## ATP12A, Sodium/potassium-transporting ATPase subunit alpha in Sus scrofa

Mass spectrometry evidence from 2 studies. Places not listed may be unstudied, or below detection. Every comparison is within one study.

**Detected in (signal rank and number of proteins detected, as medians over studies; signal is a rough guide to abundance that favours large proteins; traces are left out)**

• IPEC-J2 cells [#1100 of 2000 (1 study)]
• IPEC-J2 cells (Sus scrofa with Salmonella enterica) [#1200 of 2100 (1 study)]

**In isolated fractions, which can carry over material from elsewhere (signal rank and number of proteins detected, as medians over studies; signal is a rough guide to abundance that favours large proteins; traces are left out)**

• gastric parietal cells, tubulovesicles [#630 of 2400 (1 study)]